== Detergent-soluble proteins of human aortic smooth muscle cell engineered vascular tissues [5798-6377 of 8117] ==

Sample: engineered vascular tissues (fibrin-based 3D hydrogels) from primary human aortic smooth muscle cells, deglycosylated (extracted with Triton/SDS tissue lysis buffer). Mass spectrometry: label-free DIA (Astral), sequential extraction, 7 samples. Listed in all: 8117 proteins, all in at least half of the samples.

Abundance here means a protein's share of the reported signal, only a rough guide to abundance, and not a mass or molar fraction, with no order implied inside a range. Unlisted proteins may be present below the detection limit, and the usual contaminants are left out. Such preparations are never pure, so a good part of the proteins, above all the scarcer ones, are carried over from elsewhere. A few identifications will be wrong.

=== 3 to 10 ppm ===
ABHD17C, Alpha/beta hydrolase domain-containing protein 17C
ABLIM3, Actin-binding LIM protein 3
ADAMTS7, A disintegrin and metalloproteinase with thrombospondin motifs 7
ADAT3, Probable inactive tRNA-specific adenosine deaminase-like protein 3
ADPRH, ADP-ribosylhydrolase ARH1
AFG1L, AFG1-like ATPase
AGAP1, Arf-GAP with GTPase, ANK repeat and PH domain-containing protein 1
AJUBA, LIM domain-containing protein ajuba
AKR7A3, Aldo-keto reductase family 7 member A3
AKTIP, AKT-interacting protein
ALDH5A1, Succinate-semialdehyde dehydrogenase, mitochondrial
ALG10/ALG10B, Dol-P-Glc:Glc(2)Man(9)GlcNAc(2)-PP-Dol alpha-1,2-glucosyltransferase
ALG3, Dol-P-Man:Man(5)GlcNAc(2)-PP-Dol alpha-1,3-mannosyltransferase
ALG6, Dolichyl pyrophosphate Man9GlcNAc2 alpha-1,3-glucosyltransferase
ALS2, Alsin
AMACR, Alpha-methylacyl-CoA racemase
ANAPC2, Anaphase-promoting complex subunit 2
ANAPC5, Anaphase-promoting complex subunit 5
ANKHD1, Ankyrin repeat and KH domain-containing protein 1
ANKRD10, Ankyrin repeat domain-containing protein 10
ANKRD35, Ankyrin repeat domain-containing protein 35
ANKRD52, Serine/threonine-protein phosphatase 6 regulatory ankyrin repeat subunit C
ANKRD54, Ankyrin repeat domain-containing protein 54
AP1S2, AP-1 complex subunit sigma-2
AP5S1, AP-5 complex subunit sigma-1
APBA1, Amyloid-beta A4 precursor protein-binding family A member 1
APBB1IP, Amyloid beta A4 precursor protein-binding family B member 1-interacting protein
APH1A, Gamma-secretase subunit APH-1A
APOBEC3C, DNA dC->dU-editing enzyme APOBEC-3C
APOBEC3G, DNA dC->dU-editing enzyme APOBEC-3G
ARHGEF10, Rho guanine nucleotide exchange factor 10
ARRDC1, Arrestin domain-containing protein 1
ARSG, Arylsulfatase G
ARSJ, Arylsulfatase J
ARSK, Arylsulfatase K
ATF7, Cyclic AMP-dependent transcription factor ATF-7
ATG13, Autophagy-related protein 13
ATL1, Atlastin-1
ATP2A3, Sarcoplasmic/endoplasmic reticulum calcium ATPase 3
ATP8B2, Phospholipid-transporting ATPase ID
ATXN1, Ataxin-1
ATXN1L, Ataxin-1-like
AVL9, Late secretory pathway protein AVL9 homolog
AZI2, 5-azacytidine-induced protein 2
B9D1, B9 domain-containing protein 1
BACH1, Transcription regulator protein BACH1
BAG4, BAG family molecular chaperone regulator 4
BBS1, BBSome complex member BBS1
BBS5, BBSome complex member BBS5
BBS9, Protein PTHB1
BCL2L2, Bcl-2-like protein 2
BMI1, Polycomb complex protein BMI-1
BMPR2, Bone morphogenetic protein receptor type-2
BNIP3, BCL2/adenovirus E1B 19 kDa protein-interacting protein 3
BRAT1, Integrator complex assembly factor BRAT1
BUD13, BUD13 homolog
C15orf40, UPF0235 protein C15orf40
C15orf61, Uncharacterized protein C15orf61
C1GALT1C1, C1GALT1-specific chaperone 1
C1orf174, UPF0688 protein C1orf174
C1QC, Complement C1q subcomponent subunit C
C2CD5, C2 domain-containing protein 5
CACTIN, Splicing factor Cactin
CAMK1D, Calcium/calmodulin-dependent protein kinase type 1D
CAMSAP1, Calmodulin-regulated spectrin-associated protein 1
CARNMT1, Carnosine N-methyltransferase
CASP2, Caspase-2
CCDC92, Coiled-coil domain-containing protein 92
CCNT2, Cyclin-T2
CDA, Cytidine deaminase
CDAN1, Codanin-1
CDK16, Cyclin-dependent kinase 16
CDK19, Cyclin-dependent kinase 19
CDKN1A, Cyclin-dependent kinase inhibitor 1
CDKN1B, Cyclin-dependent kinase inhibitor 1B
CDKN2B, Cyclin-dependent kinase 4 inhibitor B
CENPB, Major centromere autoantigen B
CENPC, Centromere protein C
CES1, Liver carboxylesterase 1
CETN3, Centrin-3
CFAP410, Cilia- and flagella-associated protein 410
CHKB, Choline/ethanolamine kinase
CHST12, Carbohydrate sulfotransferase 12
CHST3, Carbohydrate sulfotransferase 3
CIB1, Calcium and integrin-binding protein 1
CIR1, Corepressor interacting with RBPJ 1
CLIC5, Chloride intracellular channel protein 5
CLK3, Dual specificity protein kinase CLK3
CLN6, Ceroid-lipofuscinosis neuronal protein 6
CMTR2, Cap-specific mRNA (nucleoside-2'-O-)-methyltransferase 2
CNNM4, Metal transporter CNNM4
CNST, Consortin
CNTNAP3B, Contactin-associated protein-like 3B
COA1, Cytochrome c oxidase assembly factor 1 homolog
COBLL1, Cordon-bleu protein-like 1
COL22A1, Collagen alpha-1(XXII) chain
COQ7, NADPH-dependent 3-demethoxyubiquinone 3-hydroxylase, mitochondrial
COX15, Heme A synthase COX15
CREBBP, CREB-binding protein
CRIP1, Cysteine-rich protein 1
CROCC, Rootletin
CRYBG1, Beta/gamma crystallin domain-containing protein 1
CSF1, Macrophage colony-stimulating factor 1
CST2, Cystatin-SA
CST6, Cystatin-M
CTNNBIP1, Beta-catenin-interacting protein 1
CTSH, Pro-cathepsin H
CTU2, Cytoplasmic tRNA 2-thiolation protein 2
CUEDC2, CUE domain-containing protein 2
CUSTOS, Protein CUSTOS
CYB5D2, Neuferricin
CYP2U1, Cytochrome P450 2U1
CYP4V2, Cytochrome P450 4V2
DCAF1, DDB1- and CUL4-associated factor 1
DCAF11, DDB1- and CUL4-associated factor 11
DCBLD1, Discoidin, CUB and LCCL domain-containing protein 1
DCP1A, mRNA-decapping enzyme 1A
DDHD1, Phospholipase DDHD1
DDX51, ATP-dependent RNA helicase DDX51
DDX54, ATP-dependent RNA helicase DDX54
DDX59, Probable ATP-dependent RNA helicase DDX59
DDX60, Probable ATP-dependent RNA helicase DDX60
DENND1A, DENN domain-containing protein 1A
DENND4A, C-myc promoter-binding protein
DFFB, DNA fragmentation factor subunit beta
DGKQ, Diacylglycerol kinase theta
DGKZ, Diacylglycerol kinase zeta
DHRS9, Dehydrogenase/reductase SDR family member 9
DHX35, Probable ATP-dependent RNA helicase DHX35
DIP2C, Disco-interacting protein 2 homolog C
DIPK1A, Divergent protein kinase domain 1A
DMAC2, Distal membrane-arm assembly complex protein 2
DMAP1, DNA methyltransferase 1-associated protein 1
DNAJB9, DnaJ homolog subfamily B member 9
DNAJC16, DnaJ homolog subfamily C member 16
DNAL1, Dynein axonemal light chain 1
DNTTIP1, Deoxynucleotidyltransferase terminal-interacting protein 1
DOHH, Deoxyhypusine hydroxylase
DOP1B, Protein DOP1B
DPH1, 2-(3-amino-3-carboxypropyl)histidine synthase subunit 1
DPP8, Dipeptidyl peptidase 8
DTD2, D-aminoacyl-tRNA deacylase 2
DTWD1, tRNA-uridine aminocarboxypropyltransferase 1
DYNC2H1, Cytoplasmic dynein 2 heavy chain 1
DYRK1A, Dual specificity tyrosine-phosphorylation-regulated kinase 1A
EEF1AKMT1, EEF1A lysine methyltransferase 1
EIF1B, Eukaryotic translation initiation factor 1b
EIF2AK3, Eukaryotic translation initiation factor 2-alpha kinase 3
EIF4ENIF1, Eukaryotic translation initiation factor 4E transporter
ELP4, Elongator complex protein 4
ENPP1, Ectonucleotide pyrophosphatase/phosphodiesterase family member 1
ENTPD4, Ectonucleoside triphosphate diphosphohydrolase 4
ENTPD7, Ectonucleoside triphosphate diphosphohydrolase 7
EPB41L5, Band 4.1-like protein 5
EPHB4, Ephrin type-B receptor 4
ERCC1, DNA excision repair protein ERCC-1
ERCC4, DNA repair endonuclease XPF
ERN1, Serine/threonine-protein kinase/endoribonuclease IRE1
ERO1B, ERO1-like protein beta
ETFRF1, Electron transfer flavoprotein regulatory factor 1
ETV6, Transcription factor ETV6
EVL, Ena/VASP-like protein
EXOSC8, Exosome complex component RRP43
FADS3, Fatty acid desaturase 3
FAM171A1, Protein FAM171A1
FAM174A, Membrane protein FAM174A
FAM241A, Uncharacterized protein FAM241A
FAM83G, Protein FAM83G
FAM83H, Protein FAM83H
FAM98C, Protein FAM98C
FAR1, Fatty acyl-CoA reductase 1
FARS2, Phenylalanine--tRNA ligase, mitochondrial
FBLN7, Fibulin-7
FBXL4, F-box/LRR-repeat protein 4
FBXO17, F-box only protein 17
FBXW2, F-box/WD repeat-containing protein 2
FBXW9, F-box/WD repeat-containing protein 9
FCHSD2, F-BAR and double SH3 domains protein 2
FERMT1, Fermitin family homolog 1
FERRY3, Ferry endosomal RAB5 effector complex subunit 3
FGD1, FYVE, RhoGEF and PH domain-containing protein 1
FGFR1, Fibroblast growth factor receptor 1
FGFR1OP2, FGFR1 oncogene partner 2
FHIP2B, FHF complex subunit HOOK-interacting protein 2B
FOSL2, Fos-related antigen 2
FOXK2, Forkhead box protein K2
FOXO3, Forkhead box protein O3
FPGT, Fucose-1-phosphate guanylyltransferase
FRS2, Fibroblast growth factor receptor substrate 2
FRYL, Protein furry homolog-like
FURIN, Furin
FYN, Tyrosine-protein kinase Fyn
GAS6, Growth arrest-specific protein 6
GATB, Glutamyl-tRNA(Gln) amidotransferase subunit B, mitochondrial
GATC, Glutamyl-tRNA(Gln) amidotransferase subunit C, mitochondrial
GCAT, 2-amino-3-ketobutyrate coenzyme A ligase, mitochondrial
GCFC2, Intron Large complex component GCFC2
GDPD1, Lysophospholipase D GDPD1
GINM1, Glycoprotein integral membrane protein 1
GLB1L, Beta-galactosidase-1-like protein
GMEB1, Glucocorticoid modulatory element-binding protein 1
GMEB2, Glucocorticoid modulatory element-binding protein 2
GNA12, Guanine nucleotide-binding protein subunit alpha-12
GORAB, RAB6-interacting golgin
GPALPP1, GPALPP motifs-containing protein 1
GPAM, Glycerol-3-phosphate acyltransferase 1, mitochondrial
GPATCH11, G patch domain-containing protein 11
GPATCH8, G patch domain-containing protein 8
GPCPD1, Glycerophosphocholine phosphodiesterase GPCPD1
GPN3, GPN-loop GTPase 3
GPR137B, Integral membrane protein GPR137B
GRB14, Growth factor receptor-bound protein 14
GRPEL2, GrpE protein homolog 2, mitochondrial
GTF3C4, General transcription factor 3C polypeptide 4
GTPBP3, 5-taurinomethyluridine-[tRNA] synthase subunit GTPB3, mitochondrial
GUF1, Translation factor GUF1, mitochondrial
H2AX, Histone H2AX
HACE1, E3 ubiquitin-protein ligase HACE1
HCLS1, Hematopoietic lineage cell-specific protein
HEATR5B, HEAT repeat-containing protein 5B
HELZ2, 3'-5' exoribonuclease HELZ2
HERC1, Probable E3 ubiquitin-protein ligase HERC1
HERPUD1, Homocysteine-responsive endoplasmic reticulum-resident ubiquitin-like domain member 1 protein
HHIP, Hedgehog-interacting protein
HIP1R, Huntingtin-interacting protein 1-related protein
HOOK2, Protein Hook homolog 2
HPS4, BLOC-3 complex member HPS4
HSD17B7, 3-keto-steroid reductase/17-beta-hydroxysteroid dehydrogenase 7
HSF1, Heat shock factor protein 1
HSP90AB4P, Putative heat shock protein HSP 90-beta 4
HSPBAP1, HSPB1-associated protein 1
HTRA3, Serine protease HTRA3
HYAL2, Hyaluronidase-2
IFIH1, Interferon-induced helicase C domain-containing protein 1
IFITM2, Interferon-induced transmembrane protein 2
IFRD2, Interferon-related developmental regulator 2
IFT122, Intraflagellar transport protein 122 homolog
IFT140, Intraflagellar transport protein 140 homolog
IFT43, Intraflagellar transport protein 43 homolog
IFT52, Intraflagellar transport protein 52 homolog
IFT81, Intraflagellar transport protein 81 homolog
IGF1R, Insulin-like growth factor 1 receptor
IL10RB, Interleukin-10 receptor subunit beta
IL11, Interleukin-11
IL18R1, Interleukin-18 receptor 1
IL1R1, Interleukin-1 receptor type 1
INTS1, Integrator complex subunit 1
INTS10, Integrator complex subunit 10
INTS12, Integrator complex subunit 12
INTS2, Integrator complex subunit 2
IPO8, Importin-8
IRS1, Insulin receptor substrate 1
IRS2, Insulin receptor substrate 2
ISCA1, Iron-sulfur cluster assembly 1 homolog, mitochondrial
ISG20, Interferon-stimulated gene 20 kDa protein
ITPK1, Inositol-tetrakisphosphate 1-kinase
ITPKC, Inositol-trisphosphate 3-kinase C
IVNS1ABP, Influenza virus NS1A-binding protein
JAGN1, Protein jagunal homolog 1
JOSD1, Josephin-1
KCMF1, E3 ubiquitin-protein ligase KCMF1
KCTD9, BTB/POZ domain-containing protein KCTD9
KDM5C, Lysine-specific demethylase 5C
KHDC4, KH homology domain-containing protein 4
KIAA0930, Uncharacterized protein KIAA0930
KIF7, Kinesin-like protein KIF7
KIFAP3, Kinesin-associated protein 3
KLF3, Krueppel-like factor 3
KLHDC2, Kelch domain-containing protein 2
KLHL11, Kelch-like protein 11
KLHL26, Kelch-like protein 26
KRIT1, Krev interaction trapped protein 1
KXD1, KxDL motif-containing protein 1
LAMB3, Laminin subunit beta-3
LAMTOR5, Ragulator complex protein LAMTOR5
LATS1, Serine/threonine-protein kinase LATS1
LENG9, Leukocyte receptor cluster member 9
LGALS9, Galectin-9
LHFPL6, LHFPL tetraspan subfamily member 6 protein
LIPG, Endothelial lipase
LMBRD2, G-protein coupled receptor-associated protein LMBRD2
LMOD1, Leiomodin-1
LMTK2, Serine/threonine-protein kinase LMTK2
LRMDA, Leucine-rich melanocyte differentiation-associated protein
LRRC41, Leucine-rich repeat-containing protein 41
LRRC58, Leucine-rich repeat-containing protein 58
LRWD1, Leucine-rich repeat and WD repeat-containing protein 1
LYAR, Cell growth-regulating nucleolar protein
LYN, Tyrosine-protein kinase Lyn
LYRM4, LYR motif-containing protein 4
LYST, Lysosomal-trafficking regulator
MAD2L1, Mitotic spindle assembly checkpoint protein MAD2A
MAF1, Repressor of RNA polymerase III transcription MAF1 homolog
MAFG, Transcription factor MafG
MAMDC2, MAM domain-containing protein 2
MAML2, Mastermind-like protein 2
MANSC1, MANSC domain-containing protein 1
MAP7D3, MAP7 domain-containing protein 3
MAPK12, Mitogen-activated protein kinase 12
MARCHF6, E3 ubiquitin-protein ligase MARCHF6
MAST4, Microtubule-associated serine/threonine-protein kinase 4
MBLAC1, Metallo-beta-lactamase domain-containing protein 1
MED19, Mediator of RNA polymerase II transcription subunit 19
MED22, Mediator of RNA polymerase II transcription subunit 22
MED23, Mediator of RNA polymerase II transcription subunit 23
MED27, Mediator of RNA polymerase II transcription subunit 27
MED30, Mediator of RNA polymerase II transcription subunit 30
METTL14, N(6)-adenosine-methyltransferase non-catalytic subunit METTL14
MICAL3, [F-actin]-monooxygenase MICAL3
MICU3, Calcium uptake protein 3, mitochondrial
MID1IP1, Mid1-interacting protein 1
MIGA2, Mitoguardin 2
MKNK1, MAP kinase-interacting serine/threonine-protein kinase 1
MLLT1, Protein ENL
MLXIP, MLX-interacting protein
MMADHC, Cobalamin trafficking protein CblD
MON1A, Vacuolar fusion protein MON1 homolog A
MPHOSPH10, U3 small nucleolar ribonucleoprotein protein MPP10
MRAS, Ras-related protein M-Ras
MRPL32, Large ribosomal subunit protein bL32m
MSRA, Mitochondrial peptide methionine sulfoxide reductase
MT1E, Metallothionein-1E
MTA3, Metastasis-associated protein MTA3
MTCL1, Microtubule cross-linking factor 1
MTFMT, Methionyl-tRNA formyltransferase, mitochondrial
MTHFR, Methylenetetrahydrofolate reductase (NADPH)
MTMR3, Phosphatidylinositol-3,5-bisphosphate 3-phosphatase MTMR3
MTNAP1, Mitochondrial nucleoid-associated protein 1
MTSS1, Protein MTSS 1
MUL1, Mitochondrial ubiquitin ligase activator of NFKB 1
MX2, Interferon-induced GTP-binding protein Mx2
MYCBP2, E3 ubiquitin-protein ligase MYCBP2
NAA80, N-alpha-acetyltransferase 80
NAF1, H/ACA ribonucleoprotein complex non-core subunit NAF1
NBEAL1, Neurobeachin-like protein 1
NCAM2, Neural cell adhesion molecule 2
NCBP2AS2, Protein NCBP2AS2
NCOA3, Nuclear receptor coactivator 3
NDEL1, Nuclear distribution protein nudE-like 1
NDFIP1, NEDD4 family-interacting protein 1
NDOR1, NADPH-dependent diflavin oxidoreductase 1
NDUFAF6, NADH dehydrogenase (ubiquinone) complex I, assembly factor 6
NEK1, Serine/threonine-protein kinase Nek1
NEK3, Serine/threonine-protein kinase Nek3
NFATC1, Nuclear factor of activated T-cells, cytoplasmic 1
NFATC2, Nuclear factor of activated T-cells, cytoplasmic 2
NFIA, Nuclear factor 1 A-type
NFKBIE, NF-kappa-B inhibitor epsilon
NHSL1, NHS-like protein 1
NINJ1, Ninjurin-1
NOTCH1, Neurogenic locus notch homolog protein 1
NPRL2, GATOR1 complex protein NPRL2
NR2F6, Nuclear receptor subfamily 2 group F member 6
NSMAF, Protein FAN
NUBP1, Cytosolic Fe-S cluster assembly factor NUBP1
NUDT12, NAD-capped RNA hydrolase NUDT12
NUDT18, 8-oxo-dGDP phosphatase NUDT18
NXT1, NTF2-related export protein 1
OAF, Out at first protein homolog
OGFRL1, Opioid growth factor receptor-like protein 1
OLFML2B, Olfactomedin-like protein 2B
PAK1IP1, p21-activated protein kinase-interacting protein 1
PARL, Presenilin-associated rhomboid-like protein, mitochondrial
PCDHB16, Protocadherin beta-16
PCF11, Pre-mRNA cleavage complex 2 protein Pcf11
PCIF1, mRNA (2'-O-methyladenosine-N(6)-)-methyltransferase
PCMTD2, Protein-L-isoaspartate O-methyltransferase domain-containing protein 2
PCTP, Phosphatidylcholine transfer protein
PDE1A, Dual specificity calcium/calmodulin-dependent 3',5'-cyclic nucleotide phosphodiesterase 1A
PDE8A, High affinity cAMP-specific and IBMX-insensitive 3',5'-cyclic phosphodiesterase 8A
PDGFC, Platelet-derived growth factor C
PEX12, Peroxisome assembly protein 12
PEX13, Peroxisomal membrane protein PEX13
PEX16, Peroxisomal membrane protein PEX16
PGK2, Phosphoglycerate kinase 2
PHF14, PHD finger protein 14
PHF6, PHD finger protein 6
PHKA2, Phosphorylase b kinase regulatory subunit alpha, liver isoform
PI4KB, Phosphatidylinositol 4-kinase beta
PIGH, Phosphatidylinositol N-acetylglucosaminyltransferase subunit H
PIGN, GPI ethanolamine phosphate transferase 1
PLAC9, Placenta-specific protein 9
PLEKHA2, Pleckstrin homology domain-containing family A member 2
PNKD, Probable thioesterase PNKD
PNMA2, Paraneoplastic antigen Ma2
POF1B, Protein POF1B
POGZ, Pogo transposable element with ZNF domain
POLD1, DNA polymerase delta catalytic subunit
POLD2, DNA polymerase delta subunit 2
POLD3, DNA polymerase delta subunit 3
POLE3, DNA polymerase epsilon subunit 3
POM121C, Nuclear envelope pore membrane protein POM 121C
POMK, Protein O-mannose kinase
PPCDC, Phosphopantothenoylcysteine decarboxylase
PPIL2, RING-type E3 ubiquitin-protein ligase PPIL2
PPP1R14A, Protein phosphatase 1 regulatory subunit 14A
PPP1R3G, Protein phosphatase 1 regulatory subunit 3G
PPP2R1B, Serine/threonine-protein phosphatase 2A 65 kDa regulatory subunit A beta isoform
PPP4R3B, Serine/threonine-protein phosphatase 4 regulatory subunit 3B
PPTC7, Protein phosphatase PTC7 homolog
PRELP, Prolargin
PRKAG2, 5'-AMP-activated protein kinase subunit gamma-2
PRKCI, Protein kinase C iota type
PRMT9, Protein arginine N-methyltransferase 9
PROS1, Vitamin K-dependent protein S
PRPF18, Pre-mRNA-splicing factor 18
PRRC2B, Protein PRRC2B
PSME3IP1, PSME3-interacting protein
PTPN13, Tyrosine-protein phosphatase non-receptor type 13
PTPRF, Receptor-type tyrosine-protein phosphatase F
PTPRJ, Receptor-type tyrosine-protein phosphatase eta
PTRH1, Peptidyl-tRNA hydrolase
PYGO2, Pygopus homolog 2
RAB28, Ras-related protein Rab-28
RABL2B, Rab-like protein 2B
RALBP1, RalA-binding protein 1
RALGAPA1, Ral GTPase-activating protein subunit alpha-1
RB1CC1, RB1-inducible coiled-coil protein 1
RBBP6, E3 ubiquitin-protein ligase RBBP6
RBM19, Probable RNA-binding protein 19
REEP2, Receptor expression-enhancing protein 2
REEP6, Receptor expression-enhancing protein 6
RFC1, Replication factor C subunit 1
RGPD8, RANBP2-like and GRIP domain-containing protein 8
RGS3, Regulator of G-protein signaling 3
RIF1, Telomere-associated protein RIF1
RMC1, Regulator of MON1-CCZ1 complex
ROMO1, Reactive oxygen species modulator 1
RRP15, RRP15-like protein
RRP8, Ribosomal RNA-processing protein 8
RSBN1, Lysine-specific demethylase 9
RSPRY1, RING finger and SPRY domain-containing protein 1
RTKN, Rhotekin
RXRB, Retinoic acid receptor RXR-beta
SAMD9L, Sterile alpha motif domain-containing protein 9-like
SAP30, Histone deacetylase complex subunit SAP30
SAYSD1, SAYSvFN domain-containing protein 1
SCAF11, Protein SCAF11
SCAI, Protein SCAI
SCG2, Secretogranin-2
SCYL3, Protein-associating with the carboxyl-terminal domain of ezrin
SDC1, Syndecan-1
SDC3, Syndecan-3
SDCCAG8, Serologically defined colon cancer antigen 8
SEL1L3, Protein sel-1 homolog 3
SEMA7A, Semaphorin-7A
SEPSECS, O-phosphoseryl-tRNA(Sec) selenium transferase
SERAC1, Protein SERAC1
SETMAR, Histone-lysine N-methyltransferase SETMAR
SFRP4, Secreted frizzled-related protein 4
SGF29, SAGA-associated factor 29
SH3BP5, SH3 domain-binding protein 5
SHMT1, Serine hydroxymethyltransferase, cytosolic
SIK2, Serine/threonine-protein kinase SIK2
SIRT1, NAD-dependent protein deacetylase sirtuin-1
SLC25A16, Solute carrier family 25 member 16
SLC25A26, Mitochondrial S-adenosylmethionine carrier protein
SLC25A29, Mitochondrial basic amino acids transporter
SLC25A40, Mitochondrial glutathione transporter SLC25A40
SLC29A1, Equilibrative nucleoside transporter 1
SLC35C2, Solute carrier family 35 member C2
SLC35G2, Solute carrier family 35 member G2
SLC36A1, Proton-coupled amino acid transporter 1
SLC38A1, Sodium-coupled neutral amino acid symporter 1
SLC39A6, Zinc transporter ZIP6
SLC6A8, Sodium- and chloride-dependent creatine transporter 1
SLC7A6OS, Probable RNA polymerase II nuclear localization protein SLC7A6OS
SLIT2, Slit homolog 2 protein
SMARCD3, SWI/SNF-related matrix-associated actin-dependent regulator of chromatin subfamily D member 3
SMG6, Telomerase-binding protein EST1A
SMG7, Nonsense-mediated mRNA decay factor SMG7
SNTA1, Alpha-1-syntrophin
SNX18, Sorting nexin-18
SOCS6, Suppressor of cytokine signaling 6
SORBS2, Sorbin and SH3 domain-containing protein 2
SOX9, Transcription factor SOX-9
SPAG1, Sperm-associated antigen 1
SPG11, Spatacsin
SPON1, Spondin-1
SPOUT1, 28S rRNA (uridine-N(3))-methyltransferase
STARD13, StAR-related lipid transfer protein 13
STAT5A, Signal transducer and activator of transcription 5A
STEAP1, STEAP1 protein
STEAP2, Metalloreductase STEAP2
STK11, Serine/threonine-protein kinase STK11
STK17B, Serine/threonine-protein kinase 17B
STK32C, Serine/threonine-protein kinase 32C
STX3, Syntaxin-3
SUCO, SUN domain-containing ossification factor
SUDS3, Sin3 histone deacetylase corepressor complex component SDS3
SVIP, Small VCP/p97-interacting protein
SYNRG, Synergin gamma
SYT1, Synaptotagmin-1
TAB2, TGF-beta-activated kinase 1 and MAP3K7-binding protein 2
TAF9, Transcription initiation factor TFIID subunit 9
TAOK2, Serine/threonine-protein kinase TAO2
TAPT1, Transmembrane anterior posterior transformation protein 1 homolog
TASOR, Protein TASOR
TBPL1, TATA box-binding protein-like 1
TCAF2, TRPM8 channel-associated factor 2
TCEA3, Transcription elongation factor A protein 3
TCTN2, Tectonic-2
TEAD3, Transcriptional enhancer factor TEF-5
TELO2, Telomere length regulation protein TEL2 homolog
TENT2, Poly(A) RNA polymerase GLD2
TENT5A, Terminal nucleotidyltransferase 5A
TLE5, TLE family member 5
TMEM17, Transmembrane protein 17
TMEM44, Transmembrane protein 44
TMEM51, Transmembrane protein 51
TMEM67, Meckelin
TMEM98, Transmembrane protein 98
TMOD2, Tropomodulin-2
TNIK, TRAF2 and NCK-interacting protein kinase
TNRC6A, Trinucleotide repeat-containing gene 6A protein
TNXB, Tenascin-X
TRAF2, TNF receptor-associated factor 2
TRAF7, E3 ubiquitin-protein ligase TRAF7
TRAPPC2/TRAPPC2B, Trafficking protein particle complex subunit 2
TRAPPC6A, Trafficking protein particle complex subunit 6A
TRMT61A, tRNA (adenine(58)-N(1))-methyltransferase catalytic subunit TRMT61A
TRMU, Mitochondrial tRNA-specific 2-thiouridylase 1
TSR3, 18S rRNA aminocarboxypropyltransferase
TTC27, Tetratricopeptide repeat protein 27
TTC39C, Tetratricopeptide repeat protein 39C
TTC9, Tetratricopeptide repeat protein 9A
TTI1, TELO2-interacting protein 1 homolog
TTPAL, Alpha-tocopherol transfer protein-like
TUBGCP6, Gamma-tubulin complex component 6
TVP23B, Golgi apparatus membrane protein TVP23 homolog B
TYW1, S-adenosyl-L-methionine-dependent tRNA 4-demethylwyosine synthase TYW1
TYW5, tRNA wybutosine-synthesizing protein 5
UBAC1, Ubiquitin-associated domain-containing protein 1
UBE2F, NEDD8-conjugating enzyme UBE2F
UBE2J1, Ubiquitin-conjugating enzyme E2 J1
UBE2J2, Ubiquitin-conjugating enzyme E2 J2
UBE3B, Ubiquitin-protein ligase E3B
UBR3, E3 ubiquitin-protein ligase UBR3
UBR5, E3 ubiquitin-protein ligase UBR5
UBXN8, UBX domain-containing protein 8
UCK1, Uridine-cytidine kinase 1
UCKL1, Uridine-cytidine kinase-like 1
ULK1, Serine/threonine-protein kinase ULK1
UPF3B, Regulator of nonsense transcripts 3B
UPRT, Uracil phosphoribosyltransferase homolog
UQCC4, Ubiquinol-cytochrome c reductase complex assembly factor 4
URB2, Unhealthy ribosome biogenesis protein 2 homolog
USP13, Ubiquitin carboxyl-terminal hydrolase 13
USP28, Ubiquitin carboxyl-terminal hydrolase 28
USP46, Ubiquitin carboxyl-terminal hydrolase 46
UTP15, U3 small nucleolar RNA-associated protein 15 homolog
VANGL1, Vang-like protein 1
VEZF1, Vascular endothelial zinc finger 1
VEZT, Vezatin
VLDLR, Very low-density lipoprotein receptor
VPS13D, Intermembrane lipid transfer protein VPS13D
VPS72, Vacuolar protein sorting-associated protein 72 homolog
WDHD1, WD repeat and HMG-box DNA-binding protein 1
WDR4, tRNA (guanine-N(7)-)-methyltransferase non-catalytic subunit WDR4
WDR46, WD repeat-containing protein 46
WDR59, GATOR2 complex protein WDR59
WDSUB1, WD repeat, SAM and U-box domain-containing protein 1
WNT5B, Protein Wnt-5b
WRAP53, Telomerase Cajal body protein 1
XPA, DNA repair protein complementing XP-A cells
YIPF2, Protein YIPF2
YTHDF1, YTH domain-containing family protein 1
ZBTB47, Zinc finger and BTB domain-containing protein 47
ZCCHC8, Zinc finger CCHC domain-containing protein 8
ZEB1, Zinc finger E-box-binding homeobox 1
ZFAND2B, AN1-type zinc finger protein 2B
ZG16B, Pancreatic adenocarcinoma up-regulated factor
ZHX2, Zinc fingers and homeoboxes protein 2
ZHX3, Zinc fingers and homeoboxes protein 3
ZNF326, DBIRD complex subunit ZNF326
ZNF330, Zinc finger protein 330
ZNF384, Zinc finger protein 384
ZNF579, Zinc finger protein 579
ZNF618, Zinc finger protein 618
ZNF787, Zinc finger protein 787